# PF3D7_0700800 (Pfmc-2TM Maurer's cleft two transmembrane protein) in Plasmodium falciparum

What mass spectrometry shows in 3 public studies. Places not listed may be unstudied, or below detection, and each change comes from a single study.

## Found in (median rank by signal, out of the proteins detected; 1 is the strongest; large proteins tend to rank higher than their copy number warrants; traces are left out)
• cultured cells — no. 890 of 3800 (2 studies, 870 to 920)
• asexual blood stage (Plasmodium falciparum with Homo sapiens) — no. 1400 of 5900 (1 study)
• gametocytes — no. 1600 of 4700 (1 study)

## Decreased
• Plasmodium falciparum IGP2 gametocytes in cultured human red blood cells | DPL deletion vs wild type, day 6 | 3.8x (n=4)